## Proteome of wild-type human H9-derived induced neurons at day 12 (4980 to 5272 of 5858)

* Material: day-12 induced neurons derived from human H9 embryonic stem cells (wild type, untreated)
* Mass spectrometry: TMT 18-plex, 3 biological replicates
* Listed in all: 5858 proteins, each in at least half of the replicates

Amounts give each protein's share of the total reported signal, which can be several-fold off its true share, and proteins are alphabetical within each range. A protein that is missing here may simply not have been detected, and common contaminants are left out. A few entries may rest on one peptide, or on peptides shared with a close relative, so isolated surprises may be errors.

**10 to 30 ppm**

| gene | name |
| --- | --- |
| ABCD2 | ATP-binding cassette sub-family D member 2 |
| ACOT8 | Acyl-coenzyme A thioesterase 8 |
| ACVR2A | Activin receptor type-2A |
| ADAM12 | Disintegrin and metalloproteinase domain-containing protein 12 |
| ADCK1 | AarF domain-containing protein kinase 1 |
| AKAP10 | A-kinase anchor protein 10, mitochondrial |
| ALDOB | Fructose-bisphosphate aldolase B |
| ALG11 | GDP-Man:Man(3)GlcNAc(2)-PP-Dol alpha-1,2-mannosyltransferase |
| ALG2 | Alpha-1,3/1,6-mannosyltransferase ALG2 |
| AMDHD2 | N-acetylglucosamine-6-phosphate deacetylase |
| ANKRD12 | Ankyrin repeat domain-containing protein 12 |
| ANKS1B | Ankyrin repeat and sterile alpha motif domain-containing protein 1B |
| AP5M1 | AP-5 complex subunit mu-1 |
| ARHGAP42 | Rho GTPase-activating protein 42 |
| ARHGEF40 | Rho guanine nucleotide exchange factor 40 |
| ARL6IP1 | ADP-ribosylation factor-like protein 6-interacting protein 1 |
| ASCC2 | Activating signal cointegrator 1 complex subunit 2 |
| ASNSD1 | U3KQP1_HUMAN Asparagine synthetase domain-containing protein 1 |
| ATG3 | Ubiquitin-like-conjugating enzyme ATG3 |
| ATL3 | Atlastin-3 |
| ATP13A3 | Polyamine-transporting ATPase 13A3 |
| ATP2B4 | Plasma membrane calcium-transporting ATPase 4 |
| ATP8A2 | Phospholipid-transporting ATPase IB |
| ATP9A | Probable phospholipid-transporting ATPase IIA |
| ATPAF2 | ATP synthase mitochondrial F1 complex assembly factor 2 |
| B3GLCT | Beta-1,3-glucosyltransferase |
| BABAM1 | BRISC and BRCA1-A complex member 1 |
| BANP | Protein BANP |
| BARGIN | Bargin |
| BLM | RecQ-like DNA helicase BLM |
| BORCS6 | BLOC-1-related complex subunit 6 |
| BUB1 | Mitotic checkpoint serine/threonine-protein kinase BUB1 |
| BUD31 | Protein BUD31 homolog |
| C1orf198 | Uncharacterized protein C1orf198 |
| CAMK2B | Calcium/calmodulin-dependent protein kinase type II subunit beta |
| CAMLG | Guided entry of tail-anchored proteins factor CAMLG |
| CBFB | Core-binding factor subunit beta |
| CC2D1B | Coiled-coil and C2 domain-containing protein 1B |
| CCDC177 | Coiled-coil domain-containing protein 177 |
| CCDC186 | Coiled-coil domain-containing protein 186 |
| CCDC43 | Coiled-coil domain-containing protein 43 |
| CCNA2 | Cyclin-A2 |
| CDAN1 | Codanin-1 |
| CDH13 | Cadherin-13 |
| CDK17 | Cyclin-dependent kinase 17 |
| CELF6 | CUGBP Elav-like family member 6 |
| CEP120 | Centrosomal protein of 120 kDa |
| CEP63 | Centrosomal protein of 63 kDa |
| CHAF1B | Chromatin assembly factor 1 subunit B |
| CHCHD5 | Coiled-coil-helix-coiled-coil-helix domain-containing protein 5 |
| CNOT4 | CCR4-NOT transcription complex subunit 4 |
| CNST | Consortin |
| COG8 | Conserved oligomeric Golgi complex subunit 8 |
| COX19 | Cytochrome c oxidase assembly protein COX19 |
| CRLF3 | Cytokine receptor-like factor 3 |
| CRTC3 | CREB-regulated transcription coactivator 3 |
| D2HGDH | D-2-hydroxyglutarate dehydrogenase, mitochondrial |
| DAGLB | Diacylglycerol lipase-beta |
| DENND2A | DENN domain-containing protein 2A |
| DENND4A | C-myc promoter-binding protein |
| DHRS11 | Dehydrogenase/reductase SDR family member 11 |
| DHRS7 | Dehydrogenase/reductase SDR family member 7 |
| DIRAS1 | GTP-binding protein Di-Ras1 |
| DISP2 | Protein dispatched homolog 2 |
| DNAAF10 | Dynein axonemal assembly factor 10 |
| DNAJB4 | DnaJ homolog subfamily B member 4 |
| DOCK4 | Dedicator of cytokinesis protein 4 |
| DOP1A | Protein DOP1A |
| DPY19L3 | Protein C-mannosyl-transferase DPY19L3 |
| DUS2 | tRNA-dihydrouridine(20) synthase [NAD(P)+]-like |
| DYRK1A | Dual specificity tyrosine-phosphorylation-regulated kinase 1A |
| EDRF1 | Erythroid differentiation-related factor 1 |
| EIF2AK3 | Eukaryotic translation initiation factor 2-alpha kinase 3 |
| EIF2D | Eukaryotic translation initiation factor 2D |
| ELAC1 | Zinc phosphodiesterase ELAC protein 1 |
| ENDOG | Endonuclease G, mitochondrial |
| EPHA2 | Ephrin type-A receptor 2 |
| ERI3 | ERI1 exoribonuclease 3 |
| EYA3 | Protein phosphatase EYA3 |
| FABP5 | Fatty acid-binding protein 5 |
| FAH | Fumarylacetoacetase |
| FAM193A | Protein FAM193A |
| FAM3C | Protein FAM3C |
| FBXO10 | F-box only protein 10 |
| FBXO45 | F-box/SPRY domain-containing protein 1 |
| FCHO2 | F-BAR domain only protein 2 |
| FER | Tyrosine-protein kinase Fer |
| FHIP1B | FHF complex subunit HOOK-interacting protein 1B |
| FIGNL2 | Fidgetin-like protein 2 |
| FNIP1 | Folliculin-interacting protein 1 |
| GCLC | Glutamate--cysteine ligase catalytic subunit |
| GFOD2 | Glucose-fructose oxidoreductase domain-containing protein 2 |
| GID4 | Glucose-induced degradation protein 4 homolog |
| GLCCI1 | Glucocorticoid-induced transcript 1 protein |
| GMEB1 | Glucocorticoid modulatory element-binding protein 1 |
| GPATCH4 | G patch domain-containing protein 4 |
| GPD1L | Glycerol-3-phosphate dehydrogenase 1-like protein |
| GPS2 | G protein pathway suppressor 2 |
| GPX7 | Glutathione peroxidase 7 |
| GRPEL2 | GrpE protein homolog 2, mitochondrial |
| GSKIP | GSK3B-interacting protein |
| HACL1 | 2-hydroxyacyl-CoA lyase 1 |
| HAUS6 | HAUS augmin-like complex subunit 6 |
| HDAC5 | Histone deacetylase 5 |
| HELZ2 | 3'-5' exoribonuclease HELZ2 |
| HINT2 | Adenosine 5'-monophosphoramidase HINT2 |
| HLCS | Biotin--protein ligase |
| HMG20A | High mobility group protein 20A |
| HMGA2 | High mobility group protein HMGI-C |
| HMGCL | Hydroxymethylglutaryl-CoA lyase, mitochondrial |
| HMGXB3 | HMG domain-containing protein 3 |
| HSPBP1 | Hsp70-binding protein 1 |
| IFT122 | Intraflagellar transport protein 122 homolog |
| IFT172 | Intraflagellar transport protein 172 homolog |
| INF2 | Inverted formin-2 |
| ING3 | Inhibitor of growth protein 3 |
| INO80 | Chromatin-remodeling ATPase INO80 |
| INSR | Insulin receptor |
| INTS8 | Integrator complex subunit 8 |
| IRS2 | Insulin receptor substrate 2 |
| ISCA2 | Iron-sulfur cluster assembly 2 homolog, mitochondrial |
| JAKMIP1 | Janus kinase and microtubule-interacting protein 1 |
| KDM4D | Lysine-specific demethylase 4D |
| KIF2C | Kinesin-like protein KIF2C |
| KLHDC8A | Kelch domain-containing protein 8A |
| KLHL13 | Kelch-like protein 13 |
| KMT2E | Inactive histone-lysine N-methyltransferase 2E |
| KNSTRN | Small kinetochore-associated protein |
| KRAS | GTPase KRas |
| KTI12 | Protein KTI12 homolog |
| LENG1 | Leukocyte receptor cluster member 1 |
| LGALS8 | Galectin-8 |
| LRRC42 | Leucine-rich repeat-containing protein 42 |
| M6PR | Cation-dependent mannose-6-phosphate receptor |
| MAIP1 | m-AAA protease-interacting protein 1, mitochondrial |
| MAN2A1 | Alpha-mannosidase 2 |
| MAPK8IP2 | C-Jun-amino-terminal kinase-interacting protein 2 |
| MBLAC2 | Acyl-coenzyme A thioesterase MBLAC2 |
| MCUB | Calcium uniporter regulatory subunit MCUb, mitochondrial |
| MED13L | Mediator of RNA polymerase II transcription subunit 13-like |
| METAP1 | Methionine aminopeptidase 1 |
| MID1 | E3 ubiquitin-protein ligase Midline-1 |
| MIER1 | Mesoderm induction early response protein 1 |
| MKLN1 | Muskelin |
| MORF4L1 | Mortality factor 4-like protein 1 |
| MRPS22 | Small ribosomal subunit protein mS22 |
| MRPS33 | Small ribosomal subunit protein mS33 |
| MRRF | Ribosome-recycling factor, mitochondrial |
| MSTO1 | Protein misato homolog 1 |
| MTA3 | Metastasis-associated protein MTA3 |
| MTHFD2L | Bifunctional methylenetetrahydrofolate dehydrogenase/cyclohydrolase 2, mitochondrial |
| MTHFSD | Methenyltetrahydrofolate synthase domain-containing protein |
| MYLK | Myosin light chain kinase, smooth muscle |
| MYOF | Myoferlin |
| NADK | NAD kinase |
| NADSYN1 | Glutamine-dependent NAD(+) synthetase |
| NCOA7 | Nuclear receptor coactivator 7 |
| NDN | Necdin |
| NDRG4 | Protein NDRG4 |
| NEIL2 | Endonuclease 8-like 2 |
| NEK4 | Serine/threonine-protein kinase Nek4 |
| NFX1 | Transcriptional repressor NF-X1 |
| NIF3L1 | NIF3-like protein 1 |
| NKAP | NF-kappa-B-activating protein |
| NLGN4X | Neuroligin-4, X-linked |
| NOL3 | Nucleolar protein 3 |
| NPTX2 | Neuronal pentraxin-2 |
| NRM | Nurim |
| NUDCD2 | NudC domain-containing protein 2 |
| NUDT10 | Diphosphoinositol polyphosphate phosphohydrolase 3-alpha |
| NUDT16L1 | Tudor-interacting repair regulator protein |
| NUDT3 | Diphosphoinositol polyphosphate phosphohydrolase 1 |
| NUP42 | Nucleoporin NUP42 |
| NXT1 | NTF2-related export protein 1 |
| OBSL1 | Obscurin-like protein 1 |
| OCIAD2 | OCIA domain-containing protein 2 |
| ODR4 | Protein odr-4 homolog |
| ORMDL3 | ORM1-like protein 3 |
| OTUD6B | Deubiquitinase OTUD6B |
| OTUD7A | OTU domain-containing protein 7A |
| PACC1 | Proton-activated chloride channel |
| PCLAF | PCNA-associated factor |
| PDCD6 | Programmed cell death protein 6 |
| PDF | Peptide deformylase, mitochondrial |
| PEF1 | Peflin |
| PELO | Protein pelota homolog |
| PHF1 | PHD finger protein 1 |
| PHRF1 | PHD and RING finger domain-containing protein 1 |
| PIGN | GPI ethanolamine phosphate transferase 1 |
| PLEKHG2 | Pleckstrin homology domain-containing family G member 2 |
| PLPP3 | Phospholipid phosphatase 3 |
| POLR1D | RPAC2_HUMAN Isoform 2 of DNA-directed RNA polymerases I and III subunit RPAC2 |
| POU3F2 | POU domain, class 3, transcription factor 2 |
| PPP1CB | Serine/threonine-protein phosphatase PP1-beta catalytic subunit |
| PPP6R1 | Serine/threonine-protein phosphatase 6 regulatory subunit 1 |
| PRUNE2 | Protein prune homolog 2 |
| PTGR3 | Prostaglandin reductase 3 |
| PYCR3 | Pyrroline-5-carboxylate reductase 3 |
| PYROXD1 | Pyridine nucleotide-disulfide oxidoreductase domain-containing protein 1 |
| R3HCC1L | Coiled-coil domain-containing protein R3HCC1L |
| RABGGTB | Geranylgeranyl transferase type-2 subunit beta |
| RALGPS2 | Ras-specific guanine nucleotide-releasing factor RalGPS2 |
| RAP1GAP2 | Rap1 GTPase-activating protein 2 |
| RAP2C | Ras-related protein Rap-2c |
| RC3H2 | Roquin-2 |
| RCN3 | Reticulocalbin-3 |
| REEP1 | Receptor expression-enhancing protein 1 |
| RETREG2 | Reticulophagy regulator 2 |
| RHPN2 | Rhophilin-2 |
| RIMS4 | Regulating synaptic membrane exocytosis protein 4 |
| RNF13 | E3 ubiquitin-protein ligase RNF13 |
| RPIA | Ribose-5-phosphate isomerase |
| RPP14 | Ribonuclease P protein subunit p14 |
| RRP7A | Ribosomal RNA-processing protein 7 homolog A |
| RWDD4 | RWD domain-containing protein 4 |
| SAR1A | Small COPII coat GTPase SAR1A |
| SARDH | Sarcosine dehydrogenase, mitochondrial |
| SATB1 | DNA-binding protein SATB1 |
| SCYL3 | Protein-associating with the carboxyl-terminal domain of ezrin |
| SDCCAG8 | Serologically defined colon cancer antigen 8 |
| SEC14L1 | SEC14-like protein 1 |
| SENP7 | Sentrin-specific protease 7 |
| SEZ6L2 | Seizure 6-like protein 2 |
| SF3B5 | Splicing factor 3B subunit 5 |
| SHC2 | SHC-transforming protein 2 |
| SIGMAR1 | Sigma non-opioid intracellular receptor 1 |
| SLC12A7 | Solute carrier family 12 member 7 |
| SLC2A13 | Proton myo-inositol cotransporter |
| SLX4 | Structure-specific endonuclease subunit SLX4 |
| SNPH | Syntaphilin |
| SNRK | SNF-related serine/threonine-protein kinase |
| SNX19 | Sorting nexin-19 |
| SPDL1 | Protein Spindly |
| SPINDOC | Spindlin interactor and repressor of chromatin-binding protein |
| SPOUT1 | 28S rRNA (uridine-N(3))-methyltransferase |
| SPRY4 | Protein sprouty homolog 4 |
| SRA1 | Steroid receptor RNA activator 1 |
| SSH1 | Protein phosphatase Slingshot homolog 1 |
| ST18 | Suppression of tumorigenicity 18 protein |
| ST3GAL5 | Lactosylceramide alpha-2,3-sialyltransferase |
| STK11IP | Serine/threonine-protein kinase 11-interacting protein |
| STX8 | Syntaxin-8 |
| SUCO | SUN domain-containing ossification factor |
| SULT4A1 | Sulfotransferase 4A1 |
| SZT2 | KICSTOR complex protein SZT2 |
| TADA2B | Transcriptional adapter 2-beta |
| TBL2 | Transducin beta-like protein 2 |
| TENT4B | Terminal nucleotidyltransferase 4B |
| TIGD2 | Tigger transposable element-derived protein 2 |
| TIMM17B | Mitochondrial import inner membrane translocase subunit Tim17-B |
| TINAGL1 | Tubulointerstitial nephritis antigen-like |
| TLE5 | TLE family member 5 |
| TMEM109 | Voltage-gated monoatomic cation channel TMEM109 |
| TMEM120B | Transmembrane protein 120B |
| TMEM181 | Transmembrane protein 181 |
| TMEM192 | Transmembrane protein 192 |
| TMEM245 | Transmembrane protein 245 |
| TNRC6C | Trinucleotide repeat-containing gene 6C protein |
| TOMM22 | Mitochondrial import receptor subunit TOM22 homolog |
| TOPBP1 | DNA topoisomerase 2-binding protein 1 |
| TPD52 | Tumor protein D52 |
| TRAPPC12 | Trafficking protein particle complex subunit 12 |
| TRIM44 | Tripartite motif-containing protein 44 |
| TSC22D2 | TSC22 domain family protein 2 |
| TXNDC15 | Thioredoxin domain-containing protein 15 |
| UBE2Z | Ubiquitin-conjugating enzyme E2 Z |
| UCKL1 | Uridine-cytidine kinase-like 1 |
| UHRF2 | E3 ubiquitin-protein ligase UHRF2 |
| UPF3B | Regulator of nonsense transcripts 3B |
| UQCC6 | Ubiquinol-cytochrome c reductase complex assembly factor 6 |
| URB2 | Unhealthy ribosome biogenesis protein 2 homolog |
| USP25 | Ubiquitin carboxyl-terminal hydrolase 25 |
| VAMP7 | Vesicle-associated membrane protein 7 |
| VASH1 | Tubulinyl-Tyr carboxypeptidase 1 |
| VPS11 | Vacuolar protein sorting-associated protein 11 homolog |
| VPS51 | Vacuolar protein sorting-associated protein 51 homolog |
| WBP4 | WW domain-binding protein 4 |
| WDR12 | Ribosome biogenesis protein WDR12 |
| WDR13 | WD repeat-containing protein 13 |
| WDR35 | WD repeat-containing protein 35 |
| WDR77 | Methylosome protein WDR77 |
| WRN | Bifunctional 3'-5' exonuclease/ATP-dependent helicase WRN |
| XKR7 | XK-related protein 7 |
| YIPF1 | Protein YIPF1 |
| YTHDF1 | YTH domain-containing family protein 1 |
| ZC3H10 | Zinc finger CCCH domain-containing protein 10 |
| ZFPL1 | Zinc finger protein-like 1 |
| ZIC2 | Zinc finger protein ZIC 2 |
| ZMIZ1 | Zinc finger MIZ domain-containing protein 1 |
| ZNF292 | Zinc finger protein 292 |
| ZNF622 | Cytoplasmic 60S subunit biogenesis factor ZNF622 |
| ZNF777 | Zinc finger protein 777 |
| ZNF830 | Zinc finger protein 830 |